SRC kinase signaling inhibitor 1 (SRCIN1), Macaca fascicularis

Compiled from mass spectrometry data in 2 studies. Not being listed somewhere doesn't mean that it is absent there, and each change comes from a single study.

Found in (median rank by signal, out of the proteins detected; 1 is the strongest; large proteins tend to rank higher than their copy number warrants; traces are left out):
  cerebral cortex	rank 400 of 5300 (1 study)
  spinal cord	rank 620 of 5200 (1 study)

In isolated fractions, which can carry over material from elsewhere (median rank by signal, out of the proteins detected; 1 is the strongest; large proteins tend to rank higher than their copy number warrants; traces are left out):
  cerebral cortex, synaptosomes	rank 270 of 7900 (1 study)